Bsg – Basigin, Mus musculus (entries 1 to 296 of 592)

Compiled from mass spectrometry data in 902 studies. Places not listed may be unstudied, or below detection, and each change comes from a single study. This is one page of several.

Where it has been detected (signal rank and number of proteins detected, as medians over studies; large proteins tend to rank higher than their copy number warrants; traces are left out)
- sperm; #56 of 4200 (3 studies, 14 to 440)
- kidney tubules; #140 of 6100 (2 studies, 120 to 170)
- cerebral microvessels; #92 of 2300 (1 study)
- MEF cells; #150 of 5100 (1 study)
- pancreatic cancer cells; #180 of 7100 (1 study)
- intestinal epithelial cells; #190 of 7300 (1 study)
- cardiac outflow tract; #200 of 6200 (1 study)
- neural retina; #240 of 6200 (2 studies, 190 to 280)
- adipose tissue; #280 of 6500 (1 study)
- pulmonary artery smooth muscle cells; #160 of 2200 (1 study)
- brown adipose tissue; #220 of 3800 (12 studies, middle half 180 to 350)
- retina; #190 of 3000 (16 studies, middle half 140 to 230)
- cortical GFP-negative cells; #230 of 3900 (2 studies, 220 to 230)
- colon epithelial cells; #250 of 4700 (5 studies, 180 to 1200)
- brain endothelial cells; #210 of 3100 (7 studies, 70 to 300)
- left ventricle; #260 of 4700 (6 studies, 140 to 400)
- muscle-tendon junction; #230 of 3400 (1 study)
- gonadal white adipocytes; #350 of 7600 (1 study)
- cecal submucosal edema; #190 of 2100 (1 study)
- femur; #330 of 6200 (1 study)
- intestine; #340 of 6000 (4 studies, 290 to 410)
- right ventricle; #310 of 4800 (4 studies, 230 to 380)
- visceral adipose tissue; #360 of 6300 (2 studies, 290 to 440)
- small intestine epithelium; #300 of 4200 (2 studies, 270 to 330)
- gonadal adipose tissue; #370 of 6400 (1 study)
- Neuro-2a cells; #350 of 5200 (4 studies, 190 to 430)
- colon epithelium (Mus musculus with Citrobacter rodentium); #390 of 6300 (1 study)
- full-grown oocytes; #230 of 2200 (1 study)
- testis; #360 of 5200 (9 studies, middle half 270 to 840)
- hippocampal neurons; #430 of 7300 (2 studies, 350 to 520)
- rod photoreceptors; #160 of 1100 (1 study)
- subcutaneous adipose tissue; #400 of 6200 (2 studies, 360 to 440)
- pelvis; #400 of 6100 (1 study)
- sciatic nerve; #380 of 5500 (6 studies, 190 to 570)
- cortico-hippocampal neurons; #320 of 3800 (1 study)
- hepatoma cells; #490 of 8600 (1 study)
- subcutaneous white adipose tissue; #410 of 6100 (3 studies, 390 to 560)
- cecum; #360 of 4200 (1 study)
- dorsal root ganglion; #500 of 7900 (3 studies, 400 to 640)
- RIL-175 cells; #250 of 1900 (1 study)
- extensor digitorum longus muscle; #340 of 3400 (2 studies, 320 to 370)
- heart left ventricle; #300 of 2500 (8 studies, middle half 280 to 400)
- renal proximal tubule cells; #270 of 2000 (1 study)
- right atrium; #440 of 5500 (2 studies, 340 to 550)
- gonadal white adipose tissue; #200 of 1000 (1 study)
- cone photoreceptors; #200 of 1100 (1 study)
- distal colon; #470 of 6000 (1 study)
- left atrium; #440 of 5300 (2 studies, 330 to 560)
- large intestine; #520 of 7300 (1 study)
- LM3 cells; #470 of 5800 (1 study)
- heart; #360 of 3300 (39 studies, middle half 270 to 540)
- nucleus pulposus; #420 of 4300 (1 study)
- plantaris muscle; #110 of 300 (1 study)
- cancer-associated fibroblasts; #490 of 5500 (1 study)
- forearm bone; #520 of 6400 (1 study)
- colon absorptive progenitor cells; #270 of 1600 (1 study)
- skeletal muscle; #380 of 3200 (17 studies, middle half 290 to 480)
- heart infarct border zone; #360 of 2900 (1 study)
- soleus muscle; #400 of 3500 (8 studies, middle half 330 to 500)
- GT1-7 cells; #420 of 3700 (1 study)
- mixed forebrain culture; #400 of 3300 (1 study)
- lung adenocarcinoma cells; #510 of 5500 (1 study)
- jejunum; #460 of 4500 (4 studies, 140 to 510)
- C2C12 cells; #540 of 6100 (2 studies, 520 to 540)
- pluripotent stem cells; #580 of 7000 (1 study)
- stomach; #610 of 7700 (3 studies, 600 to 980)
- tenocytes; #570 of 6200 (1 study)
- circle of Willis; #460 of 4000 (1 study)
- brainstem; #520 of 5000 (2 studies, 440 to 590)
- diaphragm; #580 of 6100 (1 study)
- cerebellum; #430 of 3400 (11 studies, middle half 310 to 520)
- colon enterocytes; #290 of 1500 (1 study)
- astrocytes; #620 of 6800 (2 studies, 100 to 1100)
- posterior presomitic mesoderm; #650 of 7400 (1 study)
- activated T cells; #360 of 2300 (1 study)
- peritoneal mast cells; #520 of 4700 (1 study)
- J774A.1 cells (Mus musculus with Mycobacterium smegmatis); #160 of 430 (1 study)
- colon crypt stem cells; #310 of 1600 (1 study)
- RAW264.7 cells; #490 of 3800 (6 studies, 82 to 1400)
- thymus; #700 of 7800 (3 studies, 700 to 810)
- cerebral cortex; #550 of 4800 (14 studies, middle half 480 to 680)
- intestinal organoids; #540 of 4600 (3 studies, 400 to 820)
- KPK cells; #490 of 3700 (1 study)
- frontal cortex; #430 of 2800 (2 studies, 310 to 550)
- Ba/F3 cells; #570 of 4900 (3 studies, 410 to 880)
- gastrocnemius muscle; #420 of 2700 (7 studies, 250 to 960)
- BV-2 cells; #640 of 6000 (5 studies, 520 to 820)
- cultured hippocampal neurons; #550 of 4400 (1 study)
- proximal colon; #640 of 5900 (1 study)
- colonic mucus; #320 of 1500 (1 study)
- kidney; #560 of 4600 (27 studies, middle half 440 to 700)
- cultured microglia; #700 of 7000 (1 study)
- cytotoxic T cells; #690 of 6600 (5 studies, 620 to 890)
- intestinal smooth muscle; #270 of 960 (1 study)
- J774A.1 cells; #490 of 3200 (2 studies, 190 to 800)
- suprachiasmatic nucleus; #340 of 1500 (1 study)
- immortalized bone marrow-derived macrophages; #630 of 5100 (3 studies, 420 to 2600)
- CT26 cells; #410 of 2100 (1 study)
- cortical cultures; #580 of 4200 (1 study)
- head; #680 of 5800 (1 study)
- glomerulus; #580 of 4200 (5 studies, 120 to 2300)
- Pfa1 cells; #580 of 4100 (1 study)
- anterior presomitic mesoderm; #780 of 7500 (1 study)
- somites; #800 of 7500 (1 study)
- hippocampus; #590 of 4100 (47 studies, middle half 460 to 800)
- quadriceps muscle; #520 of 3100 (3 studies, 470 to 940)
- bone marrow; #480 of 2600 (5 studies, 310 to 680)
- peripheral nerve; #520 of 2900 (1 study)
- primary hepatocytes; #670 of 4900 (2 studies, 190 to 1200)
- calvaria; #650 of 4600 (1 study)
- colon; #550 of 3300 (12 studies, middle half 530 to 670)
- hepatocytes; #700 of 5300 (4 studies, 91 to 1400)
- Hepa 1-6 cells; #760 of 6100 (2 studies, 350 to 1200)
- cortical cultures (Mus musculus with Human alphaherpesvirus 1); #620 of 4100 (1 study)
- oocytes; #520 of 2800 (4 studies, 350 to 900)
- forebrain; #670 of 4700 (2 studies, 530 to 820)
- muscle; #580 of 3500 (3 studies, 330 to 930)
- BMA3.1A7 cells; #740 of 5500 (1 study)
- cortex; #570 of 3400 (4 studies, 290 to 900)
- KP-1 cells; #600 of 3600 (1 study)
- prostate; #550 of 3100 (2 studies, 540 to 570)
- CD8+ T cells; #820 of 6500 (14 studies, middle half 580 to 1500)
- intestinal crypts; #620 of 3800 (2 studies, 360 to 880)
- cortical astrocytes; #630 of 3900 (2 studies, 300 to 960)
- gastric epithelial cells; #680 of 4400 (1 study)
- activated splenocytes; #730 of 5000 (1 study)
- colon secretory progenitor cells; #350 of 1100 (1 study)
- ML-1 cells; #860 of 7000 (1 study)
- MC3T3 cells; #230 of 480 (1 study)
- lung fibroblasts; #880 of 7100 (1 study)
- CGR8 cells; #810 of 6000 (1 study)
- splenic red pulp macrophages; #840 of 6400 (1 study)
- flexor digitorum brevis muscle; #450 of 1700 (1 study)
- muscle stem cells; #840 of 5900 (2 studies, 530 to 1200)
- round spermatids; #860 of 6100 (2 studies, 800 to 920)
- tibialis anterior muscle; #480 of 1900 (4 studies, 230 to 920)
- RAW264.7 cells (Mus musculus with Streptococcus suis); #590 of 2800 (1 study)
- reticulocytes; #500 of 2000 (1 study)
- podocytes; #960 of 7400 (1 study)
- thoracic aorta; #990 of 7900 (1 study)
- ventral tegmental area; #640 of 3200 (1 study)
- peritoneal macrophages; #920 of 6800 (1 study)
- Y1 cells; #660 of 3400 (1 study)
- gastruloids; #800 of 5000 (1 study)
- spleen; #900 of 6300 (12 studies, middle half 770 to 1100)
- liver; #770 of 4500 (95 studies, middle half 540 to 990)
- NSC-34 cells; #910 of 6300 (1 study)
- paw skin; #960 of 6900 (2 studies, 880 to 1000)
- pancreatic cancer organoids; #830 of 5100 (1 study)
- brain; #780 of 4400 (44 studies, middle half 510 to 1100)
- IMG microglial cells; #1000 of 7700 (2 studies, 660 to 1400)
- T cells; #970 of 6800 (2 studies, 520 to 1400)
- ileum; #470 of 1600 (3 studies, 230 to 1000)
- N9 microglia; #950 of 6300 (1 study)
- blood basophils; #730 of 3700 (1 study)
- small intestine; #930 of 6000 (2 studies, 920 to 930)
- morula; #800 of 4300 (2 studies, 790 to 810)
- C2C12 myotubes; #740 of 3700 (4 studies, 510 to 1900)
- skin fibroblasts; #900 of 5400 (1 study)
- lymph node T cells; #1000 of 7000 (1 study)
- skeletal muscle fibers; #500 of 1700 (2 studies, 330 to 660)
- bone marrow pro/pre-B cells; #790 of 4200 (1 study)
- mast cells; #1000 of 6600 (1 study)
- embryonic cerebral cortex; #970 of 6200 (2 studies, 820 to 1100)
- late 2-cell embryo; #900 of 5200 (2 studies, 760 to 1000)
- embryonic stem cells; #890 of 5000 (25 studies, middle half 580 to 1000)
- hippocampal slice culture; #530 of 1800 (1 study)
- epididymal white adipose tissue; #880 of 4800 (5 studies, 430 to 1000)
- spinal cord; #740 of 3300 (6 studies, 400 to 1200)
- kidney abscess (Mus musculus with Staphylococcus aureus); #590 of 2100 (1 study)
- hippocampal CA pyramidal cell layer; #790 of 3800 (1 study)
- cerebrospinal fluid; #570 of 1900 (4 studies, 450 to 710)
- NIH-3T3 cells; #910 of 4900 (7 studies, 700 to 2400)
- ileum (Mus musculus with Schistosoma mansoni); #430 of 1100 (1 study)
- AML12 cells; #840 of 4100 (3 studies, 760 to 980)
- MII oocytes; #940 of 5200 (3 studies, 870 to 1300)
- pancreatic epithelial cells; #960 of 5400 (1 study)
- cardiomyocytes; #520 of 1600 (4 studies, 360 to 880)
- lung tumor-derived cells; #560 of 1800 (1 study)
- primary myoblasts; #940 of 5000 (2 studies, 560 to 1300)
- striatum; #890 of 4600 (10 studies, middle half 750 to 1300)
- mIMCD-3 cells; #940 of 5100 (2 studies, 420 to 1500)
- neuroblastoma tumor; #1200 of 8200 (2 studies, 780 to 1600)
- heart endothelial cells; #380 of 820 (1 study)
- MIN6 cells; #1000 of 5600 (2 studies, 880 to 1100)
- EpH4 cells; #580 of 1800 (1 study)
- superior mesenteric artery; #670 of 2400 (1 study)
- Th2 cells; #1200 of 7200 (2 studies, 870 to 1500)
- pancreas; #970 of 4800 (4 studies, 470 to 1000)
- embryo; #1000 of 5400 (2 studies, 690 to 1400)
- hypothalamus; #990 of 5000 (8 studies, middle half 920 to 1100)
- liver-recruited macrophages; #960 of 4600 (1 study)
- Purkinje cells; #730 of 2600 (1 study)
- MPC3 cells; #720 of 2500 (1 study)
- ovary; #1200 of 6900 (2 studies, 920 to 1500)
- blastocyst; #920 of 4200 (5 studies, 690 to 1300)
- preCFU-E bone marrow progenitors; #960 of 4400 (1 study)
- γδT17 cells; #1100 of 6100 (1 study)
- colon tuft cells; #420 of 830 (1 study)
- feces; #460 of 990 (1 study)
- triceps brachii muscle; #650 of 2000 (1 study)
- aorta; #870 of 3600 (5 studies, 420 to 1100)
- olfactory bulb; #830 of 3200 (2 studies, 620 to 1000)
- late 1-cell embryo; #1100 of 5200 (2 studies, 900 to 1300)
- abscess interface (Mus musculus with Staphylococcus aureus); #700 of 2200 (1 study)
- kidney cortex; #620 of 1700 (2 studies, 480 to 780)
- CD4+ T cells; #1300 of 7100 (6 studies, 540 to 3800)
- corpus callosum; #1100 of 5100 (2 studies, 790 to 1400)
- reprogrammed hepatocytes; #950 of 3800 (1 study)
- neural stem cells; #990 of 4000 (3 studies, 450 to 1500)
- leukemia stem cells; #1200 of 6100 (2 studies, 540 to 1900)
- CLU177 cells; #1000 of 4100 (1 study)
- MH22a cells; #1300 of 6300 (1 study)
- feces (microbial community with Mus musculus); #430 of 750 (1 study)
- motor cortex; #730 of 2100 (1 study)
- rectus femoris muscle; #850 of 2700 (1 study)
- cortical neurons; #1100 of 4900 (9 studies, middle half 830 to 2000)
- liver sinusoidal endothelial cells; #1300 of 6500 (1 study)
- peritoneal exudate cells; #1100 of 4700 (1 study)
- Pfa1 embryonic fibroblasts; #730 of 1900 (1 study)
- kidney glomerulus; #1600 of 8800 (1 study)
- back skin dermis; #730 of 1900 (1 study)
- colon (Mus musculus with Citrobacter rodentium); #1200 of 4700 (1 study)
- cortical thymic epithelial cells; #940 of 2900 (1 study)
- 4-cell embryo; #1000 of 3600 (2 studies, 780 to 1300)
- retinal progenitor cells; #1200 of 4700 (1 study)
- embryonic fibroblasts; #1200 of 4800 (26 studies, middle half 700 to 1900)
- Paneth cells; #1200 of 4600 (1 study)
- tendon; #950 of 3000 (2 studies, 330 to 1600)
- pericytes; #1200 of 5000 (1 study)
- tail tendon; #860 of 2300 (1 study)
- hippocampal graft (Homo sapiens with Mus musculus); #1600 of 7600 (1 study)
- germinal vesicle oocytes; #1100 of 3800 (2 studies, 660 to 1600)
- intestinal crypt (Paneth cell-enriched); #570 of 1000 (1 study)
- thalamus; #1300 of 5200 (2 studies, 720 to 1900)
- Paneth cells (Mus musculus with Salmonella enterica); #1200 of 4600 (1 study)
- prefrontal cortex; #1400 of 5600 (4 studies, 920 to 1800)
- embryo head; #1600 of 7400 (1 study)
- preMegE bone marrow progenitors; #1200 of 4200 (1 study)
- T-cell blasts; #1200 of 4100 (1 study)
- TtT/GF cells; #850 of 2000 (1 study)
- caudate putamen; #730 of 1500 (1 study)
- medial prefrontal cortex; #940 of 2400 (1 study)
- fibroblasts; #1500 of 6400 (2 studies, 1100 to 2000)
- bone marrow neutrophils; #1200 of 4000 (3 studies, 1000 to 1500)
- Th17 cells; #1300 of 4600 (2 studies, 630 to 2000)
- cortical projection neurons; #740 of 1400 (1 study)
- cornea; #660 of 1100 (1 study)
- nucleus accumbens; #850 of 1900 (3 studies, 650 to 1600)
- lung; #1400 of 5000 (21 studies, middle half 1200 to 1800)
- lens; #1100 of 3100 (2 studies, 1000 to 1200)
- hematopoietic progenitor cells; #1600 of 6600 (1 study)
- primary neurons; #1400 of 5000 (2 studies, 420 to 2400)
- intestinal villus; #650 of 1000 (1 study)
- ventral mesencephalon; #780 of 1500 (1 study)
- forebrain excitatory neurons; #1400 of 4700 (1 study)
- spinal cord neural stem cells; #1500 of 5400 (1 study)
- LLC cells; #1600 of 5500 (1 study)
- dentate gyrus granule cell layer; #1300 of 3700 (1 study)
- back skin; #1300 of 3600 (1 study)
- submandibular gland; #1300 of 3900 (1 study)
- mini-oocytes; #1600 of 6000 (1 study)
- pre-B cells; #1200 of 3000 (2 studies, 620 to 1700)
- 1-cell embryo; #1100 of 2500 (1 study)
- spinal cord stem cell cultures; #1500 of 4900 (1 study)
- urine; #790 of 1300 (2 studies, 400 to 1200)
- Hoxb8 progenitor cells; #1500 of 4800 (1 study)
- iKras PDAC cells; #1600 of 5100 (1 study)
- bEnd.3 cells; #1600 of 5300 (2 studies, 1400 to 1800)
- microglia; #1700 of 5600 (8 studies, middle half 1100 to 2700)
- 3T3-L1 adipocytes; #1200 of 3000 (1 study)
- granulosa cells; #1300 of 3200 (1 study)
- macrophages; #1700 of 5500 (2 studies, 1200 to 2300)
- neocortex; #1700 of 5100 (1 study)
- small cell lung cancer cells; #1800 of 5700 (1 study)
- NCU10K cells; #1500 of 3600 (1 study)
- midbrain; #1800 of 5100 (1 study)
- dentate gyrus; #1500 of 3800 (2 studies, 280 to 2800)
- kidney medullary cells; #1600 of 4200 (1 study)
- blood progenitor cells; #2300 of 8300 (1 study)
- spermatocytes; #2100 of 7000 (1 study)
- ear dermis; #1100 of 2000 (1 study)
- immortalized macrophages; #1800 of 4900 (1 study)
- forepaw; #1500 of 3500 (1 study)
- calvarial osteoblasts; #1800 of 4800 (1 study)
- skin; #1400 of 2600 (4 studies, 1200 to 1400)
- medial forebrain bundle; #1000 of 1500 (1 study)
- bone marrow-derived macrophages; #2100 of 6200 (7 studies, 1400 to 3700)
- alveolar type 2 cells; #1600 of 3700 (1 study)
- lung neutrophils; #1700 of 4000 (2 studies, 1500 to 2000)
- mammary tumor cells; #1400 of 2800 (2 studies, 1000 to 1900)
- inhibitory forebrain neurons; #1700 of 3800 (1 study)
- synovial fluid; #1300 of 2000 (1 study)
- lung tumor; #2000 of 5000 (2 studies, 1600 to 2400)
- kidney (Mus musculus with Mouse kidney parvovirus); #1300 of 2100 (1 study)
- cecal contents (microbial community with Mus musculus); #1200 of 1800 (1 study)